# uvrD – DNA helicase in Pseudomonas putida [Q88C31]

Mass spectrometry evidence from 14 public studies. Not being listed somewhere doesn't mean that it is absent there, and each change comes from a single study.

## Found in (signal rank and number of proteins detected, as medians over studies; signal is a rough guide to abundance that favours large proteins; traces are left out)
cultured cells: no. 860 of 2000 (14 studies, middle half 700 to 1200)

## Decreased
Pseudomonas putida KT2440 isoprenol-producing CRISPRi strains | CRISPRi of PP_0812, PP_0815 vs control strain | 1.7x (n=3)
Pseudomonas putida KT2440 CRISPRi strains engineered for isoprenol production | CRISPRi PP_0812+PP_0813+PP_1317 vs control strain | 1.7x (n=3)
Pseudomonas putida KT2440 CRISPRi strains engineered for isoprenol production | CRISPRi PP_0812+PP_0813 vs control strain | 1.7x (n=3)

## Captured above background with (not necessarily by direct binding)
Pseudomonas putida KT2440 cells labeled in situ and enriched on streptavidin | PQQ2 probe vs native PQQ | 2.3x (n=4)